TCEA1 – Transcription elongation factor A1 in Chlorocebus sabaeus [A0A0D9RQA8]

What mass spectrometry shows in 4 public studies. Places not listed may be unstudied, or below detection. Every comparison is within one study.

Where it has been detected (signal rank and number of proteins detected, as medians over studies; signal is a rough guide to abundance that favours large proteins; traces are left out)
• COS-7 cells | #980 of 7900 (1 study)
• Vero E6 cells | #870 of 5100 (2 studies, 280 to 1500)
• Vero E6 cells (Chlorocebus sabaeus with Severe acute respiratory syndrome coronavirus 2) | #870 of 4400 (3 studies, 370 to 1400)